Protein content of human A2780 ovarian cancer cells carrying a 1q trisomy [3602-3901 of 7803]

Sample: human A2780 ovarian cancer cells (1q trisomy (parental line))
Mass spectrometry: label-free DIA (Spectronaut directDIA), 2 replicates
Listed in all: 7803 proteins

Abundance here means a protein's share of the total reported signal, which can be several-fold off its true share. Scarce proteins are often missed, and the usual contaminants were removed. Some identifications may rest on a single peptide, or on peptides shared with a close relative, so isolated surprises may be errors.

Desumoylating isopeptidase 1 (DESI1): 39 ppm; Arf-GAP with coiled-coil, ANK repeat and PH domain-containing protein 2 (ACAP2): 39 ppm; Sulfiredoxin-1 (SRXN1): 39 ppm; Rab-like protein 2A (RABL2A/RABL2B): 39 ppm; Ubiquitin carboxyl-terminal hydrolase 8 (USP8): 39 ppm; Nucleolar protein 9 (NOP9): 39 ppm; NAD(+) hydrolase SARM1 (SARM1): 39 ppm; CB1 cannabinoid receptor-interacting protein 1 (CNRIP1): 39 ppm; WD repeat and FYVE domain-containing protein 1 (WDFY1): 39 ppm; NAD-capped RNA hydrolase NUDT12 (NUDT12): 39 ppm; Kynureninase (KYNU): 39 ppm; Zinc finger CCCH domain-containing protein 7B (ZC3H7B): 39 ppm; DNA-directed RNA polymerase I subunit RPA43 (POLR1F): 39 ppm; Cdc42 effector protein 5 (CDC42EP5): 39 ppm; Structural maintenance of chromosomes protein 6 (SMC6): 39 ppm; Ubiquitin-conjugating enzyme E2 B (UBE2B): 39 ppm; Mitogen-activated protein kinase 9 (MAPK9): 39 ppm; tRNA N(3)-cytidine methyltransferase METTL2B (METTL2B): 39 ppm; Syntaxin-5 (STX5): 39 ppm; Tubulin alpha-1C chain (TUBA1C): 39 ppm; Procollagen-lysine,2-oxoglutarate 5-dioxygenase 2 (PLOD2): 39 ppm.
Protein bicaudal D homolog 2 (BICD2): 39 ppm; General transcription factor IIH subunit 2 (GTF2H2): 39 ppm; RWD domain-containing protein 4 (RWDD4): 39 ppm; Superoxide dismutase [Mn], mitochondrial (SOD2): 39 ppm; Testican-2 (SPOCK2): 39 ppm; NADH-cytochrome b5 reductase 1 (CYB5R1): 39 ppm; Coiled-coil domain-containing protein 134 (CCDC134): 39 ppm; Transmembrane protein 87A (TMEM87A): 39 ppm; DNA-directed RNA polymerase I subunit RPA49 (POLR1E): 39 ppm; Sterol regulatory element-binding protein cleavage-activating protein (SCAP): 38 ppm; Charged multivesicular body protein 7 (CHMP7): 38 ppm; Homeobox protein Hox-B5 (HOXB5): 38 ppm; Optic atrophy 3 protein (OPA3): 38 ppm; SH3 domain-binding protein 1 (SH3BP1): 38 ppm; Glutamyl-tRNA(Gln) amidotransferase subunit C, mitochondrial (GATC): 38 ppm; NFATC2-interacting protein (NFATC2IP): 38 ppm; Protein FAM3C (FAM3C): 38 ppm; Collagen triple helix repeat-containing protein 1 (CTHRC1): 38 ppm; Mediator of RNA polymerase II transcription subunit 14 (MED14): 38 ppm; ATPase family gene 2 protein homolog A (AFG2A): 38 ppm; Cell division cycle protein 20 homolog (CDC20): 38 ppm.
Protein GOLM2 (GOLM2): 38 ppm; Kinesin-like protein KIF23 (KIF23): 38 ppm; DNA repair protein XRCC4 (XRCC4): 38 ppm; Protein LSM14 homolog B (LSM14B): 38 ppm; Fragile X messenger ribonucleoprotein 1 (FMR1): 38 ppm; Histone-lysine N-methyltransferase EHMT1 (EHMT1): 38 ppm; DNA/RNA-binding protein KIN17 (KIN): 38 ppm; COX assembly mitochondrial protein 2 homolog (CMC2): 38 ppm; Ubiquitin carboxyl-terminal hydrolase 33 (USP33): 38 ppm; Integrator complex subunit 4 (INTS4): 38 ppm; Late secretory pathway protein AVL9 homolog (AVL9): 38 ppm; Cytoplasmic aconitate hydratase (ACO1): 38 ppm; Serine/threonine-protein kinase 4 (STK4): 38 ppm; rRNA-processing protein FCF1 homolog (FCF1): 38 ppm; Leucine zipper protein 1 (LUZP1): 38 ppm; Polycomb protein EED (EED): 38 ppm; Breakpoint cluster region protein (BCR): 38 ppm; WD repeat-containing protein 81 (WDR81): 38 ppm; Polyhomeotic-like protein 2 (PHC2): 38 ppm; EH domain-containing protein 1 (EHD1): 38 ppm; SCY1-like protein 2 (SCYL2): 38 ppm.
General transcription and DNA repair factor IIH helicase subunit XPD (ERCC2): 38 ppm; Iron-sulfur cluster assembly 2 homolog, mitochondrial (ISCA2): 38 ppm; Cytoplasmic 60S subunit biogenesis factor ZNF622 (ZNF622): 38 ppm; Mitotic interactor and substrate of PLK1 (MISP): 38 ppm; Factor VII-activating protease (HABP2): 38 ppm; Zinc finger protein 593 (ZNF593): 38 ppm; Homeobox protein SIX4 (SIX4): 38 ppm; EKC/KEOPS complex subunit GON7 (GON7): 38 ppm; 28S rRNA (uridine-N(3))-methyltransferase (SPOUT1): 38 ppm; Lipolysis-stimulated lipoprotein receptor (LSR): 38 ppm; Ubiquitin-associated protein 1 (UBAP1): 38 ppm; Complex III assembly factor LYRM7 (LYRM7): 38 ppm; Paraneoplastic antigen Ma3 (PNMA3): 38 ppm; Cytochrome b-c1 complex subunit 10 (UQCR11): 38 ppm; Protein phosphatase inhibitor 2 (PPP1R2): 38 ppm; Glycerol-3-phosphate dehydrogenase 1-like protein (GPD1L): 38 ppm; Muscleblind-like protein 1 (MBNL1): 38 ppm; NBAS subunit of NRZ tethering complex (NBAS): 38 ppm; Biogenesis of lysosome-related organelles complex 1 subunit 6 (BLOC1S6): 38 ppm; Gamma-glutamyl hydrolase (GGH): 38 ppm; Ribosomal protein S6 kinase delta-1 (RPS6KC1): 38 ppm.
L-xylulose reductase (DCXR): 38 ppm; Peptide-N(4)-(N-acetyl-beta-glucosaminyl)asparagine amidase (NGLY1): 38 ppm; V-type proton ATPase subunit F (ATP6V1F): 37 ppm; Myoferlin (MYOF): 37 ppm; Polycomb protein SUZ12 (SUZ12): 37 ppm; SWI/SNF-related matrix-associated actin-dependent regulator of chromatin subfamily E member 1 (SMARCE1): 37 ppm; Rho GTPase-activating protein 35 (ARHGAP35): 37 ppm; Unconventional myosin-VI (MYO6): 37 ppm; Afadin (AFDN): 37 ppm; M-phase inducer phosphatase 1 (CDC25A): 37 ppm; Probable ATP-dependent RNA helicase DHX34 (DHX34): 37 ppm; Autophagy-related protein 9A (ATG9A): 37 ppm; Protein tyrosine phosphatase type IVA 2 (PTP4A2): 37 ppm; Small ribosomal subunit protein uS14m (MRPS14): 37 ppm; SWI/SNF complex subunit SMARCC2 (SMARCC2): 37 ppm; Switch-associated protein 70 (SWAP70): 37 ppm; Huntingtin-interacting protein 1 (HIP1): 37 ppm; CD81 antigen (CD81): 37 ppm; CD320 antigen (CD320): 37 ppm; Mitochondrial import inner membrane translocase subunit Tim21 (TIMM21): 37 ppm; Serine/threonine-protein kinase RIO2 (RIOK2): 37 ppm.
V-type proton ATPase 116 kDa subunit a 2 (ATP6V0A2): 37 ppm; Chondroitin sulfate proteoglycan 4 (CSPG4): 37 ppm; Calponin-1 (CNN1): 37 ppm; Gamma-tubulin complex component 2 (TUBGCP2): 37 ppm; Endonuclease G, mitochondrial (ENDOG): 37 ppm; Homeobox protein Meis1 (MEIS1): 37 ppm; Rho GTPase-activating protein 28 (ARHGAP28): 37 ppm; Coordinator of PRMT5 and differentiation stimulator (COPRS): 37 ppm; Biorientation of chromosomes in cell division protein 1-like 1 (BOD1L1): 37 ppm; Regulator of nonsense transcripts 3B (UPF3B): 37 ppm; Engulfment and cell motility protein 3 (ELMO3): 37 ppm; Telomeric repeat-binding factor 2-interacting protein 1 (TERF2IP): 37 ppm; DNA methyltransferase 1-associated protein 1 (DMAP1): 37 ppm; Zinc finger protein 687 (ZNF687): 37 ppm; DENN domain-containing protein 4C (DENND4C): 37 ppm; Serine/threonine-protein kinase WNK1 (WNK1): 37 ppm; Dipeptidyl peptidase 9 (DPP9): 37 ppm; Integrator complex subunit 9 (INTS9): 37 ppm; Bis(5'-nucleosyl)-tetraphosphatase [asymmetrical] (NUDT2): 37 ppm; Surfeit locus protein 6 (SURF6): 37 ppm; Disco-interacting protein 2 homolog B (DIP2B): 37 ppm.
Exportin-6 (XPO6): 37 ppm; Tropomyosin beta chain (TPM2): 37 ppm; ADP-ribosylation factor-binding protein GGA3 (GGA3): 37 ppm; Haloacid dehalogenase-like hydrolase domain-containing protein 2 (HDHD2): 37 ppm; FH1/FH2 domain-containing protein 1 (FHOD1): 37 ppm; Propionyl-CoA carboxylase beta chain, mitochondrial (PCCB): 37 ppm; Septin-6 (SEPTIN6): 37 ppm; Rho GDP-dissociation inhibitor 2 (ARHGDIB): 37 ppm; Alpha-1,3/1,6-mannosyltransferase ALG2 (ALG2): 37 ppm; Serine/threonine-protein kinase Nek9 (NEK9): 37 ppm; RING finger protein 214 (RNF214): 37 ppm; Protein zwilch homolog (ZWILCH): 37 ppm; Methylcytosine dioxygenase TET1 (TET1): 37 ppm; Fermitin family homolog 3 (FERMT3): 36 ppm; D-beta-hydroxybutyrate dehydrogenase, mitochondrial (BDH1): 36 ppm; Ataxin-7-like protein 3B (ATXN7L3B): 36 ppm; Atlastin-3 (ATL3): 36 ppm; Spermatid perinuclear RNA-binding protein (STRBP): 36 ppm; Probable U3 small nucleolar RNA-associated protein 11 (UTP11): 36 ppm; Programmed cell death protein 2 (PDCD2): 36 ppm; TBC1 domain family member 13 (TBC1D13): 36 ppm.
Sphingosine-1-phosphate lyase 1 (SGPL1): 36 ppm; SPRY domain-containing protein 4 (SPRYD4): 36 ppm; Small ribosomal subunit protein mS25 (MRPS25): 36 ppm; DET1- and DDB1-associated protein 1 (DDA1): 36 ppm; Mediator of RNA polymerase II transcription subunit 16 (MED16): 36 ppm; NADH-ubiquinone oxidoreductase chain 2 (MT-ND2): 36 ppm; 4'-phosphopantetheine phosphatase (PANK4): 36 ppm; GTP-binding protein 10 (GTPBP10): 36 ppm; Bromodomain-containing protein 1 (BRD1): 36 ppm; Arylsulfatase B (ARSB): 36 ppm; N-acylneuraminate cytidylyltransferase (CMAS): 36 ppm; Galactosylgalactosylxylosylprotein 3-beta-glucuronosyltransferase 3 (B3GAT3): 36 ppm; tRNA endonuclease ANKZF1 (ANKZF1): 36 ppm; Patatin-like phospholipase domain-containing protein 6 (PNPLA6): 36 ppm; Ectonucleoside triphosphate diphosphohydrolase 4 (ENTPD4): 36 ppm; EEF1A lysine methyltransferase 2 (EEF1AKMT2): 36 ppm; Methyl-CpG-binding domain protein 1 (MBD1): 36 ppm; Catechol O-methyltransferase (COMT): 36 ppm; Presequence protease, mitochondrial (PITRM1): 36 ppm; Zinc transporter 7 (SLC30A7): 36 ppm; Ras-related protein Rab-4B (RAB4B): 36 ppm.
Single-stranded DNA-binding protein 2 (SSBP2): 36 ppm; Retrotransposon Gag-like protein 8C (RTL8C): 36 ppm; LIM domain transcription factor LMO4 (LMO4): 36 ppm; Kynurenine--oxoglutarate transaminase 1 (KYAT1): 36 ppm; Perilipin-2 (PLIN2): 36 ppm; Brefeldin A-inhibited guanine nucleotide-exchange protein 2 (ARFGEF2): 36 ppm; Nitric oxide-associated protein 1 (NOA1): 36 ppm; Mitotic-spindle organizing protein 2B (MZT2B): 36 ppm; 2-oxoadipate dehydrogenase complex component E1 (DHTKD1): 36 ppm; Serine incorporator 1 (SERINC1): 36 ppm; Deubiquitinase OTUD6B (OTUD6B): 36 ppm; Alpha- and gamma-adaptin-binding protein p34 (AAGAB): 36 ppm; KN motif and ankyrin repeat domain-containing protein 2 (KANK2): 36 ppm; Integrator complex subunit 5 (INTS5): 36 ppm; Rab proteins geranylgeranyltransferase component A 1 (CHM): 36 ppm; Splicing regulatory glutamine/lysine-rich protein 1 (SREK1): 36 ppm; Phosphatidylinositol 5-phosphate 4-kinase type-2 gamma (PIP4K2C): 36 ppm; Tonsoku-like protein (TONSL): 36 ppm; Small ribosomal subunit protein bS16m (MRPS16): 36 ppm; Mediator of RNA polymerase II transcription subunit 17 (MED17): 36 ppm; tRNA selenocysteine 1-associated protein 1 (TRNAU1AP): 36 ppm.
Ubiquitin conjugation factor E4 A (UBE4A): 36 ppm; Splicing factor, suppressor of white-apricot homolog (SFSWAP): 36 ppm; Integrator complex subunit 13 (INTS13): 36 ppm; Upstream-binding protein 1 (UBP1): 36 ppm; Golgi membrane protein 1 (GOLM1): 36 ppm; Selenoprotein M (SELENOM): 35 ppm; Dolichyl-diphosphooligosaccharide--protein glycosyltransferase subunit TUSC3 (TUSC3): 35 ppm; A-kinase anchor protein 8-like (AKAP8L): 35 ppm; Ankyrin repeat domain-containing protein 40 (ANKRD40): 35 ppm; Dehydrogenase/reductase SDR family member 6 (BDH2): 35 ppm; MAP7 domain-containing protein 3 (MAP7D3): 35 ppm; Protocadherin beta-10 (PCDHB10/PCDHB9): 35 ppm; Dehydrogenase/reductase SDR family member 7 (DHRS7): 35 ppm; Serine palmitoyltransferase 2 (SPTLC2): 35 ppm; Menin (MEN1): 35 ppm; Ras-related protein Rab-4A (RAB4A): 35 ppm; Cytochrome P450 20A1 (CYP20A1): 35 ppm; H(+)/Cl(-) exchange transporter 7 (CLCN7): 35 ppm; GPALPP motifs-containing protein 1 (GPALPP1): 35 ppm; Protein unc-119 homolog B (UNC119B): 35 ppm; Cytospin-A (SPECC1L): 35 ppm.
Exocyst complex component 4 (EXOC4): 35 ppm; Vacuolar protein sorting-associated protein 26C (VPS26C): 35 ppm; N-acetyl-D-glucosamine kinase (NAGK): 35 ppm; Trafficking protein particle complex subunit 2-like protein (TRAPPC2L): 35 ppm; GRIP1-associated protein 1 (GRIPAP1): 35 ppm; Zinc finger protein 706 (ZNF706): 35 ppm; Methyltransferase HEMK2 (HEMK2): 35 ppm; NPC intracellular cholesterol transporter 1 (NPC1): 35 ppm; BAG family molecular chaperone regulator 5 (BAG5): 35 ppm; 3-phosphoinositide-dependent protein kinase 1 (PDPK1): 35 ppm; A-kinase anchor protein 9 (AKAP9): 35 ppm; Man(5)GlcNAc(2)-PP-dolichol translocation protein RFT1 (RFT1): 35 ppm; Fibroblast growth factor-binding protein 3 (FGFBP3): 35 ppm; Secretory carrier-associated membrane protein 1 (SCAMP1): 35 ppm; N-acetylgalactosamine kinase (GALK2): 35 ppm; RAC-beta serine/threonine-protein kinase (AKT2): 35 ppm; Protein TANC1 (TANC1): 35 ppm; Rho-associated protein kinase 1 (ROCK1): 35 ppm; Long-chain fatty acid transport protein 4 (SLC27A4): 35 ppm; Wolframin (WFS1): 35 ppm; CKLF-like MARVEL transmembrane domain-containing protein 7 (CMTM7): 35 ppm.
Anillin (ANLN): 35 ppm; Glycine dehydrogenase (decarboxylating), mitochondrial (GLDC): 35 ppm; RNA-binding protein 5 (RBM5): 35 ppm; Serine/threonine-protein kinase greatwall (MASTL): 35 ppm; NADP-dependent malic enzyme, mitochondrial (ME3): 35 ppm; CCR4-NOT transcription complex subunit 3 (CNOT3): 35 ppm; Mitochondrial import inner membrane translocase subunit Tim17-A (TIMM17A): 35 ppm; HLA class I histocompatibility antigen, A alpha chain (HLA-A): 35 ppm; Serine/threonine-protein kinase 10 (STK10): 35 ppm; Large ribosomal subunit protein uL30m (MRPL30): 35 ppm; Krueppel-like factor 16 (KLF16): 35 ppm; Alpha-actinin-3 (ACTN3): 35 ppm; Zinc finger HIT domain-containing protein 2 (ZNHIT2): 35 ppm; Copper chaperone for superoxide dismutase (CCS): 35 ppm; DDB1- and CUL4-associated factor 6 (DCAF6): 35 ppm; Protein-lysine N-trimethyltransferase SMYD5 (SMYD5): 35 ppm; Vacuolar protein sorting-associated protein 33A (VPS33A): 35 ppm; 2-oxoisovalerate dehydrogenase subunit beta, mitochondrial (BCKDHB): 34 ppm; Intersectin-2 (ITSN2): 34 ppm; C2 domain-containing protein 5 (C2CD5): 34 ppm; Mediator of RNA polymerase II transcription subunit 30 (MED30): 34 ppm.
BET1-like protein (BET1L): 34 ppm; Steroid receptor RNA activator 1 (SRA1): 34 ppm; Diphosphoinositol polyphosphate phosphohydrolase 1 (NUDT3): 34 ppm; Transmembrane protein 41B (TMEM41B): 34 ppm; Junctional adhesion molecule C (JAM3): 34 ppm; Metal cation symporter ZIP14 (SLC39A14): 34 ppm; Uracil-DNA glycosylase (UNG): 34 ppm; Protein AATF (AATF): 34 ppm; F-box only protein 30 (FBXO30): 34 ppm; tRNA wybutosine-synthesizing protein 4 (LCMT2): 34 ppm; Protein archease (ZBTB8OS): 34 ppm; Protein kinase C and casein kinase substrate in neurons protein 3 (PACSIN3): 34 ppm; Cell cycle control protein 50A (TMEM30A): 34 ppm; NCK-interacting protein with SH3 domain (NCKIPSD): 34 ppm; Endoribonuclease LACTB2 (LACTB2): 34 ppm; HAUS augmin-like complex subunit 4 (HAUS4): 34 ppm; Guanine nucleotide-binding protein G(q) subunit alpha (GNAQ): 34 ppm; Exonuclease 3'-5' domain-containing protein 2 (EXD2): 34 ppm; COMM domain-containing protein 1 (COMMD1): 34 ppm; Probable arginine--tRNA ligase, mitochondrial (RARS2): 34 ppm; CD2-associated protein (CD2AP): 34 ppm.
Hydroxymethylglutaryl-CoA synthase, cytoplasmic (HMGCS1): 34 ppm; BTB/POZ domain-containing protein KCTD15 (KCTD15): 34 ppm; Mitochondrial genome maintenance exonuclease 1 (MGME1): 34 ppm; M-phase phosphoprotein 8 (MPHOSPH8): 34 ppm; HAUS augmin-like complex subunit 6 (HAUS6): 34 ppm; Protein VAC14 homolog (VAC14): 34 ppm; Transcription factor AP-2-alpha (TFAP2A): 34 ppm; Sciellin (SCEL): 34 ppm; Pantothenate kinase 3 (PANK3): 34 ppm; PHD finger protein 3 (PHF3): 34 ppm; Protein AAR2 homolog (AAR2): 34 ppm; Quinone oxidoreductase-like protein 1 (CRYZL1): 34 ppm; Non-structural maintenance of chromosomes element 3 homolog (NSMCE3): 34 ppm; NF-kappa-B-activating protein (NKAP): 34 ppm; Cyclin-H (CCNH): 34 ppm; Ubiquitin-conjugating enzyme E2 H (UBE2H): 34 ppm; Alpha-N-acetylgalactosaminide alpha-2,6-sialyltransferase 3 (ST6GALNAC3): 34 ppm; Heme-binding protein 2 (HEBP2): 34 ppm; AF4/FMR2 family member 4 (AFF4): 34 ppm; Vacuolar protein sorting-associated protein 53 homolog (VPS53): 34 ppm; Guanine nucleotide exchange factor MSS4 (RABIF): 34 ppm.
5-cytosine rRNA methyltransferase NSUN4 (NSUN4): 34 ppm; TIMELESS-interacting protein (TIPIN): 34 ppm; Protein Smaug homolog 2 (SAMD4B): 34 ppm; Cysteine protease ATG4B (ATG4B): 34 ppm; Alkaline phosphatase, placental type (ALPP): 34 ppm; Histone-lysine N-methyltransferase SETD7 (SETD7): 34 ppm.